PFN1 Profilin, Macaca fascicularis

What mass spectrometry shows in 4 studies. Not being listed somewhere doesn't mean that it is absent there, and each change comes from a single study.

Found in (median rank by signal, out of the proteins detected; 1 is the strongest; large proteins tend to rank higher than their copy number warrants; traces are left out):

* liver; no. 130 of 4300 (1 study)
* spinal cord; no. 240 of 5200 (1 study)
* cerebral cortex; no. 750 of 5300 (1 study)
* sperm; no. 780 of 1500 (1 study)

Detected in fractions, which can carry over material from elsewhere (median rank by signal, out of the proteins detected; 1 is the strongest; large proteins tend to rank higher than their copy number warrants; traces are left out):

* cerebral cortex, synaptosomes; no. 140 of 7900 (1 study)